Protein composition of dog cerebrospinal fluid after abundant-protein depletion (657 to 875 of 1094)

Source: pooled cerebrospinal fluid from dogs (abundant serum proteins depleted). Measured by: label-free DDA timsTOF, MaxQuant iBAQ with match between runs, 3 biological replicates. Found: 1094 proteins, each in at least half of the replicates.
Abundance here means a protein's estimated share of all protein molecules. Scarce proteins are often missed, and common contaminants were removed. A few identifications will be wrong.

Family with sequence similarity 234 member A (FAM234A): 20 ppm; Endothelial protein C receptor (PROCR): 20 ppm, found in 2 of 3; GDNF family receptor alpha-2 (GFRA2): 19 ppm; Retinoic acid receptor responder 1 (RARRES1): 19 ppm; Carboxypeptidase N subunit 1 (CPN1): 19 ppm, found in 2 of 3; Interleukin 1 receptor accessory protein (IL1RAP): 19 ppm; Axonal membrane protein GAP-43 (GAP43): 19 ppm; Interleukin 1 receptor type 2 (IL1R2): 19 ppm; Extracellular matrix protein 2 (ECM2): 19 ppm; Reversion inducing cysteine rich protein with kazal motifs (RECK): 19 ppm; Lubricin (Q2EG92): 18 ppm, found in 2 of 3.
Ephrin A1 (EFNA1): 18 ppm; Flotillin (FLOT1): 18 ppm; Tenascin R (TNR): 18 ppm; Dihydrolipoyl dehydrogenase, mitochondrial (DLD): 18 ppm; Fibrillin 1 (FBN1): 18 ppm; Nectin cell adhesion molecule 1 (NECTIN1): 18 ppm; Notch receptor 3 (NOTCH3): 18 ppm; Macrophage stimulating 1 (MST1): 18 ppm; Proteasome subunit alpha type (PSMA6): 18 ppm; Ubiquitin carboxyl-terminal hydrolase (UCHL1): 18 ppm; alpha-1,2-Mannosidase (MAN1C1): 17 ppm.
Uncharacterized protein (NOTCH2): 17 ppm; CD248 molecule (CD248): 17 ppm, found in 2 of 3; Basigin (BSG): 17 ppm, found in 2 of 3; Alpha-1,6-mannosyl-glycoprotein 6-beta-N-acetylglucosaminyltransferase (MGAT5): 17 ppm; ST3 beta-galactoside alpha-2,3-sialyltransferase 6 (ST3GAL6): 17 ppm; Glucose-6-phosphate isomerase (GPI): 17 ppm, found in 2 of 3; Secreted frizzled-related protein 1 (SFRP1): 17 ppm, found in 2 of 3; Angiopoietin like 1 (ANGPTL1): 17 ppm; Four and a half LIM domains 1 (FHL1): 17 ppm; Protein tyrosine phosphatase receptor type N (PTPRN): 17 ppm; Sulfotransferase (CHST3): 17 ppm, found in 2 of 3.
Chloride intracellular channel protein (CLIC6): 17 ppm, found in 2 of 3; Endothelial cell specific molecule 1 (ESM1): 17 ppm; Leucine rich repeat containing 4B (LRRC4B): 17 ppm; Neurotrophic receptor tyrosine kinase 2 (NTRK2): 17 ppm; Low density lipoprotein receptor (LDLR): 17 ppm; Stanniocalcin 2 (STC2): 17 ppm; Actinin alpha 4 (ACTN4): 17 ppm; Clathrin heavy chain (CLTC): 17 ppm, found in 2 of 3; Angiopoietin 4 (ANGPT4): 16 ppm; Pentraxin 3 (PTX3): 16 ppm; Contactin 6 (CNTN6): 16 ppm.
Tubulin alpha chain (TUBA1B): 16 ppm; Programmed cell death 1 ligand 2 (PDCD1LG2): 16 ppm; 15-oxoprostaglandin 13-reductase (PTGR1): 15 ppm; Thioredoxin domain-containing protein (PRDX3): 15 ppm, found in 2 of 3; Tyrosine-protein kinase (LYN): 15 ppm, found in 2 of 3; Transaldolase (LOC475937): 15 ppm, found in 2 of 3; Coagulation factor XIII A chain (F13A1): 15 ppm; Tyrosine 3-monooxygenase/tryptophan 5-monooxygenase activation protein eta (YWHAH): 15 ppm, found in 2 of 3; UBC core domain-containing protein (LOC607889): 15 ppm; Matrix remodeling-associated protein 8 (MXRA8): 14 ppm; Programmed cell death 6 (PDCD6): 14 ppm, found in 2 of 3.
Calcium voltage-gated channel auxiliary subunit alpha2delta 3 (CACNA2D3): 14 ppm, found in 2 of 3; Peptidoglycan recognition protein 2 (PGLYRP2): 14 ppm; Glutathione-disulfide reductase (GSR): 14 ppm, found in 2 of 3; C-type lectin domain-containing protein (DGCR2): 14 ppm, found in 2 of 3; Ubiquitin-activating enzyme E1 (UBA1): 14 ppm, found in 2 of 3; Vimentin (VIM): 14 ppm; Histidine ammonia-lyase (HAL): 14 ppm; Collagen type XIV alpha 1 chain (COL14A1): 14 ppm; Olfactomedin like 2A (OLFML2A): 14 ppm; Tripeptidyl-peptidase 1 (TPP1): 14 ppm, found in 2 of 3; Collectin-12 (COLEC12): 14 ppm.
Transgelin (TAGLN2): 14 ppm, found in 2 of 3; Laminin subunit alpha 4 (LAMA4): 14 ppm; Angiopoietin like 2 (ANGPTL2): 14 ppm; Armadillo like helical domain containing 4 (ARMH4): 13 ppm; Collagen type XII alpha 1 chain (COL12A1): 13 ppm; Procollagen-lysine,2-oxoglutarate 5-dioxygenase 2 (PLOD2): 13 ppm; Tenascin XB (TNXB): 13 ppm; Low affinity immunoglobulin gamma Fc region receptor III-A (FCGR3A): 13 ppm; Secreted frizzled related protein 4 (SFRP4): 13 ppm, found in 2 of 3; Leucine rich repeat neuronal 1 (LRRN1): 13 ppm; NIMA related kinase 9 (NEK9): 13 ppm.
Aldehyde dehydrogenase 9 family member A1 (ALDH9A1): 13 ppm; Receptor protein-tyrosine kinase (AXL): 13 ppm; L-lactate dehydrogenase (LDHA): 13 ppm; Calcium/calmodulin-dependent protein kinase (CAMK2A): 13 ppm; Glypican 4 (GPC4): 13 ppm; ST8 alpha-N-acetyl-neuraminide alpha-2,8-sialyltransferase 5 (ST8SIA5): 13 ppm, found in 2 of 3; Receptor protein-tyrosine kinase (EPHA2): 12 ppm; Fatty acid binding protein 3 (FABP3): 12 ppm; Tubulointerstitial nephritis antigen like 1 (TINAGL1): 12 ppm; Inter-alpha-trypsin inhibitor heavy chain 5 (ITIH5): 12 ppm; Proteasome subunit beta (PSMB2): 12 ppm, found in 2 of 3.
Signal peptide, CUB domain and EGF like domain containing 1 (SCUBE1): 12 ppm, found in 2 of 3; Thioredoxin domain containing 5 (TXNDC5): 12 ppm; Hyaluronan and proteoglycan link protein 4 (HAPLN4): 12 ppm; Solute carrier organic anion transporter family member (SLCO1A2): 12 ppm, found in 2 of 3; Gliomedin (GLDN): 12 ppm; Angiopoietin like 3 (ANGPTL3): 12 ppm, found in 2 of 3; Adhesion G protein-coupled receptor B2 (ADGRB2): 12 ppm; Prolylcarboxypeptidase (PRCP): 12 ppm; Galectin-3 (LGALS3): 12 ppm, found in 2 of 3; SPARC related modular calcium binding 1 (SMOC1): 12 ppm; SIL1 nucleotide exchange factor (SIL1): 12 ppm, found in 2 of 3.
Hypoxia up-regulated 1 (HYOU1): 12 ppm; EF-hand calcium binding domain 14 (EFCAB14): 12 ppm; Ectonucleoside triphosphate diphosphohydrolase 6 (ENTPD6): 12 ppm, found in 2 of 3; Collagen type VII alpha 1 chain (COL7A1): 11 ppm; Serpin family B member 6 (SERPINB6): 11 ppm, found in 2 of 3; Fc fragment of IgG receptor and transporter (FCGRT): 11 ppm; Maltase-glucoamylase (MGAM): 11 ppm; Proteasome subunit beta (PSMB5): 11 ppm, found in 2 of 3; Attractin (ATRN): 11 ppm; TNF_2 domain-containing protein (TNFSF12): 11 ppm; Neuroplastin (NPTN): 11 ppm.
Potassium channel tetramerization domain containing 12 (KCTD12): 11 ppm; AB hydrolase-1 domain-containing protein (ABHD14A): 11 ppm, found in 2 of 3; Hypoxanthine-guanine phosphoribosyltransferase (HPRT1): 10 ppm, found in 2 of 3; Neuropilin (NRP2): 10 ppm; Protein-tyrosine-phosphatase (PTPRF): 10 ppm; Abhydrolase domain containing 14B (ABHD14B): 10 ppm; ADP dependent glucokinase (ADPGK): 10 ppm; Catalase (CAT): 10 ppm; Glucosidase II alpha subunit (GANAB): 10 ppm; Heat shock protein 90 alpha family class A member 1 (HSP90AA1): 10 ppm; Delta-like protein (JAG1): 10 ppm.
Dihydrolipoyllysine-residue succinyltransferase component of 2-oxoglutarate dehydrogenase complex, mitochondrial (DLST): 10 ppm, found in 2 of 3; ANTXR cell adhesion molecule 1 (ANTXR1): 10 ppm; Collagen type XV alpha 1 chain (COL15A1): 10 ppm; Glutamine synthetase (GLUL): 9.9 ppm, found in 2 of 3; Iduronate 2-sulfatase (IDS): 9.9 ppm, found in 2 of 3; Polymeric immunoglobulin receptor (PIGR): 9.8 ppm, found in 2 of 3; Uncharacterized protein (MFRP): 9.7 ppm; Proteasome subunit alpha type (PSMA3): 9.7 ppm; Filamin A (FLNA): 9.7 ppm; Myosin heavy chain 11 (MYH11): 9.6 ppm, found in 2 of 3; CD55 molecule (CD55): 9.5 ppm.
Disintegrin and metalloproteinase domain-containing protein 10 (ADAM10): 9.5 ppm; Sep15_SelM domain-containing protein (SELENOM): 9.5 ppm, found in 2 of 3; ADAM metallopeptidase with thrombospondin type 1 motif 4 (ADAMTS4): 9.4 ppm; L1 cell adhesion molecule (L1CAM): 9.2 ppm; Solute carrier family 39 member 10 (SLC39A10): 9.2 ppm, found in 2 of 3; ADP-ribosyl cyclase/cyclic ADP-ribose hydrolase (BST1): 9.1 ppm, found in 2 of 3; EPH receptor B6 (EPHB6): 9.1 ppm; Uncharacterized protein (GPC6): 9.1 ppm; MAM domain containing 2 (MAMDC2): 9 ppm; WD repeat domain 1 (WDR1): 9 ppm; Multimerin 2 (MMRN2): 8.9 ppm.
Galactosylgalactosylxylosylprotein 3-beta-glucuronosyltransferase (B3GAT3): 8.8 ppm; Uncharacterized protein (F1PP29): 8.8 ppm, found in 2 of 3; S-phase kinase-associated protein 1 (SKP1): 8.7 ppm, found in 2 of 3; Sushi, nidogen and EGF like domains 1 (SNED1): 8.7 ppm; G protein subunit alpha z (GNAZ): 8.7 ppm, found in 2 of 3; Apolipoprotein C-IV (APOC4): 8.6 ppm, found in 2 of 3; Maillard deglycase (PARK7): 8.6 ppm; Uncharacterized protein (DNAJC3): 8.5 ppm, found in 2 of 3; COesterase domain-containing protein (NLGN4X): 8.5 ppm, found in 2 of 3; Adipocyte-type fatty acid-binding protein (FABP4): 8.5 ppm, found in 2 of 3; S-(hydroxymethyl)glutathione dehydrogenase (ADH5): 8.4 ppm, found in 2 of 3.
EH domain containing 1 (EHD1): 8.3 ppm; Palmitoyl-protein hydrolase 1 (ppt1): 8.3 ppm, found in 2 of 3; Purine nucleoside phosphorylase (PNP): 8.3 ppm; Exostosin glycosyltransferase 2 (EXT2): 8.1 ppm, found in 2 of 3; Serine/threonine-protein phosphatase PP1-beta catalytic subunit (PPP1CB/PPP1CC/PPP1CA): 8 ppm, found in 2 of 3; Reticulocalbin 1 (RCN1): 8 ppm; Growth differentiation factor 11 (GDF11): 8 ppm; GOLD domain-containing protein (TMED9): 7.9 ppm, found in 2 of 3; Sulfotransferase (LOC489707): 7.9 ppm; Apolipoprotein B (APOB): 7.8 ppm; FAM20B glycosaminoglycan xylosylkinase (FAM20B): 7.6 ppm, found in 2 of 3.
Proteasome subunit beta (PSMB6): 7.6 ppm; Fibroblast growth factor receptor (FGFR4): 7.4 ppm; 15S Mg(2+)-ATPase p97 subunit (VCP): 7.2 ppm, found in 2 of 3; Insulin like growth factor 2 receptor (IGF2R): 7.2 ppm, found in 2 of 3; C-type lectin domain containing 14A (CLEC14A): 7.2 ppm, found in 2 of 3; Mast/stem cell growth factor receptor Kit (KIT): 7 ppm; Galactose-3-O-sulfotransferase 4 (GAL3ST4): 7 ppm, found in 2 of 3; Neuropilin (NRP1): 6.8 ppm, found in 2 of 3; Fin bud initiation factor homolog (FIBIN): 6.7 ppm; Ephrin-B3 (efnB3): 6.6 ppm, found in 2 of 3; Calsyntenin 2 (CLSTN2): 6.6 ppm, found in 2 of 3.
Adhesion G protein-coupled receptor E5 (ADGRE5): 6.6 ppm, found in 2 of 3; Uncharacterized protein (J9P8Z2): 6.6 ppm, found in 2 of 3; Desmocollin type 2 (DSC2): 6.5 ppm, found in 2 of 3; Quinoid dihydropteridine reductase (QDPR): 6.5 ppm; Protocadherin 9 (PCDH9): 6.5 ppm, found in 2 of 3; RFNG O-fucosylpeptide 3-beta-N-acetylglucosaminyltransferase (RFNG): 6.5 ppm, found in 2 of 3; Calcium-activated neutral proteinase 1 (CAPN1): 6.4 ppm, found in 2 of 3; Carboxypeptidase D (CPD): 6.4 ppm, found in 2 of 3; Polycystin 1 (PKD1): 6.4 ppm; Cystatin B (CSTB): 6.4 ppm, found in 2 of 3; NAD(P)(+)--arginine ADP-ribosyltransferase (ART3): 6.4 ppm, found in 2 of 3.
S-formylglutathione hydrolase (ESD): 6.4 ppm, found in 2 of 3; Solute carrier family 38 member 3 (SLC38A3): 6.3 ppm, found in 2 of 3; Semaphorin 6A (SEMA6A): 6.3 ppm, found in 2 of 3; Dimethylargininase (DDAH2): 6.3 ppm, found in 2 of 3; Fibrinogen C-terminal domain-containing protein (FCN2): 6.2 ppm; Collagen type V alpha 1 chain (COL5A1): 6.2 ppm, found in 2 of 3; Nuclear distribution protein C homolog (NUDC): 6.2 ppm; Cadherin-1 (CDH1): 6.2 ppm, found in 2 of 3; Phosphoglucomutase 1 (PGM1): 6.2 ppm, found in 2 of 3; Uncharacterized protein (PTK7): 6.2 ppm; Uncharacterized protein (PCDHGC3): 6.2 ppm.
Proteasome subunit alpha type (PSMA2): 6.2 ppm, found in 2 of 3; Metavinculin (VCL): 6.1 ppm, found in 2 of 3; Receptor protein-tyrosine kinase (MERTK): 6 ppm, found in 2 of 3; Contactin 4 (CNTN4): 6 ppm, found in 2 of 3; Golgi associated kinase 1A (GASK1A): 6 ppm; Immunoglobulin superfamily containing leucine rich repeat 2 (ISLR2): 6 ppm, found in 2 of 3; Annexin (ANXA7): 6 ppm, found in 2 of 3; Adiponectin N (ADIN): 5.9 ppm; Uncharacterized protein (LOC485469): 5.9 ppm; Fascin actin-bundling protein 1 (FSCN1): 5.9 ppm, found in 2 of 3; Roundabout guidance receptor 1 (ROBO1): 5.9 ppm.
Carboxypeptidase (SCPEP1): 5.8 ppm, found in 2 of 3; Colipase (CLPS): 5.8 ppm, found in 2 of 3; 60 kDa chaperonin (CCT7): 5.8 ppm, found in 2 of 3; Neurogenic locus notch homolog protein 1 (NOTCH1): 5.8 ppm; SCO-spondin (SSPO): 5.7 ppm; Biliverdin reductase B (BLVRB): 5.7 ppm, found in 2 of 3; Metalloproteinase inhibitor 3 (TIMP-3): 5.7 ppm; Bone marrow stromal antigen 2 type 2 (BST2): 5.6 ppm, found in 2 of 3; Cathepsin F (CTSF): 5.6 ppm; Alpha-galactosidase (NAGA): 5.6 ppm, found in 2 of 3.